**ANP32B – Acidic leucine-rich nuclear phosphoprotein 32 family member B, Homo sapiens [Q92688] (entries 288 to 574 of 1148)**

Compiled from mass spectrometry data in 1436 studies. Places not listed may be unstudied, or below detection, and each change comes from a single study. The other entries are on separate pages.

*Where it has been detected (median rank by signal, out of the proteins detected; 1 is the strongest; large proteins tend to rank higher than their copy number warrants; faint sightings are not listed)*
  MOLT-16 cells — #460 of 3400 (1 study)
  CD4+ CAR-T cells — #570 of 5100 (1 study)
  SCaBER cells — #590 of 5400 (1 study)
  SNU-475 cells — #260 of 1000 (1 study)
  SET-2 cells — #620 of 5900 (1 study)
  A549-ACE2 cells — #610 of 5700 (3 studies, 260 to 920)
  coronary artery endothelial cells — #500 of 3900 (4 studies, 310 to 870)
  Caco-2 cells (Homo sapiens with Severe acute respiratory syndrome coronavirus 2) — #580 of 5100 (4 studies, 370 to 2100)
  WaGa cells (Homo sapiens with Merkel cell polyomavirus) — #520 of 4200 (1 study)
  MCF10A cells — #550 of 4500 (10 studies, middle half 530 to 700)
  transplanted colon organoids — #560 of 4700 (1 study)
  U-87 MG cells — #590 of 5200 (4 studies, 490 to 980)
  MelJuSo cells — #580 of 5000 (2 studies, 300 to 860)
  brain organoids (Homo sapiens with Oropouche virus) — #590 of 5200 (1 study)
  iPSC-derived myoblasts — #620 of 5700 (1 study)
  cytotrophoblast progenitor cells — #440 of 2900 (1 study)
  A431/CCKBR cells — #500 of 3500 (1 study)
  HMEC-1 cells — #480 of 3300 (1 study)
  HCT116 cells — #600 of 5100 (34 studies, middle half 420 to 850)
  A1847 cells — #560 of 4400 (1 study)
  Panc-1 cells — #630 of 5600 (8 studies, middle half 520 to 710)
  neutrophils — #450 of 2900 (5 studies, 230 to 910)
  neural stem cell spheroids — #440 of 2600 (1 study)
  gastric cancer cell lines — #730 of 7500 (1 study)
  BJ-5ta cells — #680 of 6400 (1 study)
  white blood cells — #390 of 2100 (2 studies, 220 to 560)
  MDA-MB-231 cells — #550 of 4200 (37 studies, middle half 400 to 700)
  tumor pericytes — #640 of 5600 (1 study)
  THP-1 cells — #570 of 4400 (18 studies, middle half 300 to 760)
  Huh7 cells (Homo sapiens with SARS coronavirus) — #690 of 6500 (1 study)
  THP-1 cells (Homo sapiens with Mycobacterium marinum) — #480 of 3100 (1 study)
  T47D cells — #570 of 4300 (8 studies, middle half 410 to 1100)
  CD4+CCR6+ T cells — #610 of 5000 (1 study)
  HPAC cells — #430 of 2400 (3 studies, 250 to 650)
  C-33 A cells — #320 of 1400 (1 study)
  CaOV3 cells — #620 of 5000 (1 study)
  colorectal tumor — #560 of 4000 (5 studies, 260 to 1100)
  PL-21 cells — #670 of 5700 (1 study)
  SK-OV-3 cells — #560 of 3900 (5 studies, 470 to 760)
  differentiated SH-SY5Y cells — #330 of 1300 (1 study)
  blood neutrophils — #560 of 3900 (8 studies, middle half 420 to 680)
  SUM159PT cells — #680 of 5600 (6 studies, 260 to 910)
  BeWo b30 cells — #580 of 4000 (1 study)
  epidermis of skin equivalent — #550 of 3700 (1 study)
  articular cartilage — #570 of 3800 (2 studies, 340 to 790)
  colon organoids — #530 of 3300 (3 studies, 520 to 900)
  giant cell tumor of bone cells — #770 of 7000 (1 study)
  iPSC-derived podocytes — #540 of 3400 (1 study)
  monocytes — #500 of 2900 (4 studies, 250 to 640)
  umbilical vein endothelial cells — #590 of 4100 (6 studies, 380 to 1200)
  cultured cancer cells — #850 of 8300 (1 study)
  intermediate monocytes — #600 of 4100 (1 study)
  iPSC-derived cardiomyocyte differentiation culture — #620 of 4400 (1 study)
  NUGC cells — #440 of 2200 (1 study)
  Caco-2 cells — #630 of 4500 (7 studies, 140 to 1300)
  skull bone marrow — #620 of 4300 (1 study)
  liver sinusoidal endothelial cells — #780 of 6800 (1 study)
  MKN cells — #440 of 2200 (1 study)
  monocytes (Homo sapiens with Zika virus) — #500 of 2800 (1 study)
  pancreatic stellate cells — #500 of 2800 (2 studies, 440 to 550)
  SiHa cells — #360 of 1400 (1 study)
  fibroblasts (Homo sapiens with Human betaherpesvirus 5) — #790 of 6900 (1 study)
  adrenal gland — #760 of 6300 (3 studies, 400 to 1100)
  OVCAR-3 cells — #820 of 7300 (3 studies, 410 to 990)
  OKF6/TERT1 cells — #620 of 4100 (1 study)
  MDA-MB-231-LM2 cells — #720 of 5600 (1 study)
  Flp-In T-REx 293 cells — #880 of 8300 (1 study)
  melanoma — #830 of 7300 (3 studies, 280 to 940)
  differentiated neurons — #550 of 3200 (1 study)
  SKM-1 cells — #760 of 6000 (1 study)
  neuroepithelial stem cells — #560 of 3200 (1 study)
  HMC3 cells — #880 of 8100 (2 studies, 380 to 1400)
  OCI cells — #520 of 2900 (1 study)
  Ishikawa cells — #720 of 5400 (2 studies, 380 to 1100)
  iPSC-derived midbrain dopaminergic neurons — #810 of 6800 (2 studies, 640 to 980)
  prostate tumor xenograft — #380 of 1500 (1 study)
  KURAMOCHI cells — #700 of 5100 (1 study)
  Calu-3 cells — #850 of 7400 (2 studies, 390 to 1300)
  C1R cells — #470 of 2200 (1 study)
  liver metastasis — #830 of 7000 (1 study)
  upper respiratory tract swabs (Homo sapiens with Severe acute respiratory syndrome coronavirus 2) — #340 of 1200 (1 study)
  RD cells — #870 of 7700 (2 studies, 810 to 930)
  stratum corneum — #590 of 3500 (1 study)
  neuroblastoma cells — #400 of 1600 (3 studies, 240 to 740)
  SKOV3-IP1 cells — #790 of 6300 (1 study)
  dermal lymphatic endothelial cells — #680 of 4600 (1 study)
  THP-1 macrophages (Homo sapiens with Vaccinia virus) — #850 of 7200 (1 study)
  RPE1 cells — #620 of 3800 (4 studies, 520 to 1000)
  OCI-Ly1 cells — #910 of 7900 (1 study)
  SK-HEP-1 cells — #620 of 3600 (1 study)
  UMRC-2 cells — #500 of 2400 (1 study)
  skin tumor — #820 of 6500 (1 study)
  KGN cells — #650 of 4100 (3 studies, 630 to 1100)
  EOL-1 cells — #780 of 5900 (1 study)
  iPSC-derived microglia — #710 of 4800 (4 studies, 460 to 940)
  PNT1A cells — #750 of 5300 (1 study)
  MDA-MB-468 cells — #770 of 5600 (5 studies, 330 to 1600)
  low-grade serous ovarian carcinoma cell lines — #760 of 5500 (1 study)
  HFF-1 cells (Homo sapiens with Monkeypox virus) — #570 of 3000 (1 study)
  CD4+ T cells — #540 of 2700 (5 studies, 140 to 2200)
  oral squamous cell carcinoma — #700 of 4600 (1 study)
  tonsil — #630 of 3600 (2 studies, 490 to 770)
  monocyte-derived macrophages — #690 of 4300 (9 studies, middle half 550 to 760)
  Ewing sarcoma xenograft tumors (Homo sapiens with Mus musculus) — #790 of 5600 (1 study)
  N/TERT keratinocytes — #740 of 4700 (1 study)
  ME-1 cells — #820 of 5800 (1 study)
  HBEC3-KT cells — #730 of 4600 (1 study)
  naive B cells — #620 of 3300 (2 studies, 290 to 940)
  induced neurons — #880 of 6700 (4 studies, 390 to 1600)
  myotubes — #540 of 2500 (3 studies, 460 to 1300)
  ovarian tumor — #920 of 7300 (3 studies, 340 to 960)
  cancer-associated fibroblasts — #880 of 6700 (2 studies, 200 to 1600)
  NT2-D1 cells — #750 of 4800 (1 study)
  iPSC-derived neurons — #890 of 6800 (6 studies, 720 to 3100)
  LNCaP-abl cells — #470 of 1900 (1 study)
  T2 cells — #740 of 4700 (1 study)
  skeletal muscle myotubes — #650 of 3600 (1 study)
  GP2d cells — #860 of 6200 (1 study)
  AsPC-1 cells — #690 of 4000 (3 studies, 430 to 900)
  SUIT-2 cells — #530 of 2300 (2 studies, 500 to 560)
  HFFF-TERT fibroblasts (Homo sapiens with Vaccinia virus) — #920 of 6900 (2 studies, 520 to 1300)
  HFFF-TERT fibroblasts (Homo sapiens with Human betaherpesvirus 5) — #920 of 7000 (2 studies, 860 to 990)
  SF188 cells — #580 of 2800 (1 study)
  A549 cells (Homo sapiens with Human adenovirus C serotype 5) — #830 of 5600 (1 study)
  HFFF-TERT fibroblasts — #920 of 6900 (2 studies, 540 to 1300)
  iPSC-derived cardiomyocytes — #860 of 6000 (7 studies, 160 to 1800)
  skull — #720 of 4200 (2 studies, 400 to 1100)
  U251 cells — #820 of 5400 (3 studies, 460 to 1700)
  EA.hy926 cells — #1000 of 7900 (2 studies, 490 to 1500)
  786-O cells — #490 of 1900 (2 studies, 370 to 610)
  KMS-34 cells — #770 of 4700 (1 study)
  TEX cells — #930 of 6800 (1 study)
  MNT-1 cells — #870 of 5800 (2 studies, 510 to 1200)
  colon goblet cells — #940 of 6800 (1 study)
  KYSE-270 cells — #1000 of 8300 (1 study)
  Capan-2 cells — #560 of 2400 (3 studies, 510 to 660)
  induced regulatory T cells — #680 of 3500 (1 study)
  SK-N-SH cells (Homo sapiens with West Nile virus) — #650 of 3200 (1 study)
  fibroblasts — #870 of 5700 (6 studies, 630 to 1900)
  SGBS preadipocytes — #590 of 2600 (1 study)
  skin fibroblasts — #730 of 3900 (10 studies, middle half 640 to 900)
  LM3 cells — #840 of 5300 (1 study)
  bone marrow mesenchymal progenitor cells — #680 of 3500 (1 study)
  cardiac organoids — #850 of 5200 (2 studies, 710 to 990)
  U2OS cells — #810 of 4800 (20 studies, middle half 320 to 1000)
  bone marrow plasma cells — #820 of 4900 (2 studies, 390 to 1300)
  activated CD4+ T cells — #690 of 3400 (1 study)
  H9 embryonic stem cells — #790 of 4600 (1 study)
  pancreatic cancer cell lines — #700 of 3500 (1 study)
  maternal-fetal contact region — #410 of 1200 (1 study)
  WI-38 cells — #590 of 2500 (1 study)
  medulloblastoma — #1000 of 7700 (2 studies, 970 to 1100)
  air-liquid interface bronchial epithelial cultures (Homo sapiens with Rhinovirus C) — #520 of 1900 (1 study)
  SK-N-BE(2) cells (Homo sapiens with Human alphaherpesvirus 3) — #890 of 5600 (1 study)
  organotypic epidermis — #970 of 6700 (1 study)
  olfactory mucosa — #690 of 3300 (1 study)
  PC-3 and PC-3M cells — #610 of 2600 (1 study)
  H226 cells — #670 of 3100 (1 study)
  NCI-H838 cells — #670 of 3100 (1 study)
  HepAD38 cells — #800 of 4400 (1 study)
  dermal fibroblasts — #880 of 5300 (10 studies, middle half 780 to 1000)
  NCI-H23 cells — #890 of 5400 (2 studies, 390 to 1400)
  rectal cancer — #770 of 4000 (1 study)
  HPNE cells — #850 of 4900 (1 study)
  HSC-6 cells — #690 of 3200 (1 study)
  glioblastoma stem cells — #710 of 3400 (1 study)
  trophectoderm stem cells — #670 of 3000 (1 study)
  BxPC-3 cells — #700 of 3300 (3 studies, 470 to 700)
  RH36 cells — #790 of 4300 (1 study)
  podocytes — #630 of 2700 (2 studies, 260 to 1000)
  HGEK-16 gingival keratinocytes (Homo sapiens with Aggregatibacter actinomycetemcomitans) — #700 of 3300 (1 study)
  Huh7 cells (Homo sapiens with Zika virus) — #520 of 1800 (1 study)
  ChiPS4 cells — #760 of 3900 (1 study)
  femoral artery — #740 of 3600 (1 study)
  3D intestinal model — #400 of 1100 (1 study)
  induced pluripotent stem cells — #1100 of 7300 (18 studies, middle half 880 to 1500)
  H1688 cells — #580 of 2200 (1 study)
  SK-N-SH cells — #710 of 3300 (1 study)
  MCF7 and T47D cells — #1100 of 7400 (1 study)
  medulloblastoma tumor — #1100 of 8300 (1 study)
  Huh7 cells (Homo sapiens with MERS coronavirus) — #1000 of 6900 (1 study)
  HPDE cells — #630 of 2500 (1 study)
  fibroblasts (Homo sapiens with human cytomegalovirus) — #1000 of 6600 (1 study)
  1BR3-hTERT cells — #1100 of 7400 (1 study)
  SK-N-SH cells (Homo sapiens with Japanese encephalitis virus) — #710 of 3200 (1 study)
  WM-266-4 cells — #620 of 2500 (1 study)
  AC16 cells (Homo sapiens with Severe acute respiratory syndrome coronavirus 2) — #830 of 4400 (1 study)
  synovial fibroblasts — #800 of 4100 (2 studies, 300 to 1300)
  Huh7 cells (Homo sapiens with Severe acute respiratory syndrome coronavirus 2) — #970 of 5900 (2 studies, 860 to 1100)
  endothelial cells — #840 of 4300 (1 study)
  PL45 cells — #630 of 2500 (1 study)
  LGG275 astrocytoma cells — #930 of 5300 (1 study)
  pericytes (Homo sapiens with Severe acute respiratory syndrome coronavirus 2) — #1000 of 6500 (1 study)
  pancreatic ductal adenocarcinoma xenograft (Homo sapiens with Mus musculus) — #680 of 2800 (1 study)
  NALM-6 cells — #1200 of 8100 (1 study)
  SU.86.86 cells — #1100 of 7900 (1 study)
  HepaRG cells — #610 of 2200 (3 studies, 500 to 800)
  ascending colon — #620 of 2300 (1 study)
  anterior lens capsule — #970 of 5500 (1 study)
  blastocyst — #990 of 5800 (1 study)
  brain microvascular endothelial cells — #910 of 4900 (5 studies, 490 to 1200)
  HK-2 cells (Homo sapiens with Severe acute respiratory syndrome coronavirus 2) — #860 of 4300 (1 study)
  HGEK-16 gingival keratinocytes (Homo sapiens with Aggregatibacter aphrophilus) — #760 of 3300 (1 study)
  pluripotent stem cells — #990 of 5600 (1 study)
  pericytes (Homo sapiens with Human immunodeficiency virus 1 with Severe acute respiratory syndrome coronavirus 2) — #1100 of 6500 (1 study)
  HEK293T cells (Homo sapiens with Human immunodeficiency virus 1) — #370 of 800 (1 study)
  circulating osteoprogenitor cells — #710 of 2900 (1 study)
  lung microvascular endothelial cells — #900 of 4600 (1 study)
  skin-derived mast cells — #850 of 4100 (1 study)
  HPAF-II cells — #690 of 2700 (3 studies, 610 to 860)
  myoblasts — #690 of 2700 (2 studies, 570 to 800)
  bone marrow mesenchymal stromal cells — #930 of 4800 (2 studies, 800 to 1000)
  HEK293T cells (Homo sapiens with Human immunodeficiency virus 2) — #380 of 820 (1 study)
  olfactory neuroepithelial cells — #730 of 2900 (1 study)
  astrocytes (Homo sapiens with Human immunodeficiency virus 1 with Severe acute respiratory syndrome coronavirus 2) — #1000 of 5600 (1 study)
  C-28/I2 cells — #830 of 3800 (1 study)
  embryonic stem cells — #1100 of 7200 (5 studies, 450 to 3400)
  trophoblast stem cells — #980 of 5200 (2 studies, 500 to 1400)
  Hs 766T cells — #670 of 2400 (2 studies, 580 to 750)
  HFF-1 cells (Homo sapiens with Human betaherpesvirus 5) — #970 of 5100 (1 study)
  iPSC-derived cardiac cells — #1100 of 6800 (1 study)
  ACHN cells — #800 of 3400 (1 study)
  keratinocytes — #870 of 4100 (6 studies, 460 to 1700)
  KBM-7 cells — #1200 of 7500 (1 study)
  pluripotent stem cell-derived neurons — #870 of 4100 (1 study)
  enteroids — #1100 of 6300 (1 study)
  exocrine pancreas — #1000 of 5800 (2 studies, 970 to 1100)
  paraganglioma — #810 of 3500 (1 study)
  Expi293F cells — #800 of 3400 (1 study)
  UM-UC-3 cells — #890 of 4100 (2 studies, 410 to 1400)
  HGEK-16 gingival keratinocytes (Homo sapiens with Aggregatibacter aphrophilus with Aggregatibacter actinomycetemcomitans) — #800 of 3300 (1 study)
  A673 cells — #1100 of 5900 (2 studies, 610 to 1500)
  ABC-1 cells — #800 of 3300 (1 study)
  myoblasts (Homo sapiens with Zika virus) — #800 of 3300 (1 study)
  OMM2.3 cells — #800 of 3300 (1 study)
  monocyte-derived dendritic cells — #640 of 2100 (1 study)
  Caki-2 cells — #800 of 3300 (1 study)
  bronchial epithelial cells (Homo sapiens with Severe acute respiratory syndrome coronavirus 2) — #1000 of 5400 (1 study)
  3D intestinal model (Homo sapiens with Entamoeba histolytica) — #490 of 1200 (1 study)
  A-498 cells — #1000 of 5300 (2 studies, 720 to 1300)
  bronchial epithelial cells (Homo sapiens with Severe acute respiratory syndrome-related coronavirus) — #1000 of 5400 (1 study)
  RPTEC/TERT1 cells — #810 of 3300 (2 studies, 700 to 920)
  colorectal cancer organoids — #960 of 4600 (4 studies, 330 to 1400)
  astrocytes (Homo sapiens with Severe acute respiratory syndrome coronavirus 2) — #1100 of 5600 (1 study)
  ovarian clear cell carcinoma cells — #1100 of 6100 (1 study)
  embryoid bodies — #1200 of 7200 (1 study)
  subcutaneous adipose tissue — #890 of 3900 (3 studies, 870 to 1000)
  MD55A3 cells — #1200 of 7700 (1 study)
  dermal microvascular endothelial cells — #1200 of 6700 (2 studies, 410 to 1900)
  PC-3 cells — #1100 of 5800 (10 studies, middle half 840 to 1300)
  nasal mucosa — #900 of 4000 (1 study)
  leukocytes — #420 of 880 (1 study)
  ERα-CALUX cells — #990 of 4700 (1 study)
  CFPAC-1 cells — #670 of 2200 (2 studies, 620 to 720)
  intestinal organoid monolayers (Homo sapiens with microbial community) — #1200 of 6300 (1 study)
  mesenchymal stem cells — #1000 of 4800 (4 studies, 580 to 1500)
  RD cells (Homo sapiens with Enterovirus A71) — #740 of 2600 (1 study)
  meibomian gland carcinoma cells — #890 of 3800 (1 study)
  myospheres — #720 of 2500 (1 study)
  iPSC-derived macrophages — #980 of 4500 (4 studies, 590 to 1200)
  pancreatic β-like cell spheroids — #710 of 2400 (1 study)
  D283 Med cells — #1400 of 9600 (1 study)
  HGEK-16 gingival keratinocytes — #810 of 3100 (1 study)
  sonicate fluid — #770 of 2700 (1 study)
  NCI-H1650 cells — #850 of 3300 (1 study)
  TT cells — #1300 of 8100 (1 study)
  ovary — #890 of 3600 (2 studies)
  colon — #970 of 4300 (9 studies, middle half 790 to 1400)
  lung — #940 of 4000 (8 studies, middle half 740 to 1100)
  RC-K8 cells — #1300 of 7800 (1 study)
  acute myeloid leukemia cells — #970 of 4300 (1 study)
  pancreatic tumor — #1300 of 7600 (3 studies, 650 to 1500)
  HCC38 cells — #460 of 960 (1 study)
  SNU-C5 cells (Homo sapiens with Escherichia coli) — #1400 of 9100 (1 study)
  BPH1 cells — #600 of 1600 (1 study)
  tumor-associated macrophages — #1000 of 4700 (2 studies, 410 to 1700)
  valve interstitial cells — #1300 of 7600 (1 study)
  triple-negative breast cancer cells — #720 of 2300 (1 study)
  bone marrow stromal stem cells — #930 of 3700 (1 study)
  granulosa cells — #960 of 4000 (4 studies, 580 to 1400)
  Hs 578T cells — #1100 of 5600 (2 studies, 460 to 1800)
  intestinal epithelial cell monolayers — #1100 of 5500 (1 study)
  articular chondrocytes — #1300 of 7200 (1 study)
  thoracic aorta — #1300 of 6800 (1 study)
  osteoblasts — #1300 of 7100 (1 study)
  placental villi — #880 of 3200 (1 study)
  iPSC-derived retinal pigment epithelium — #1300 of 7600 (1 study)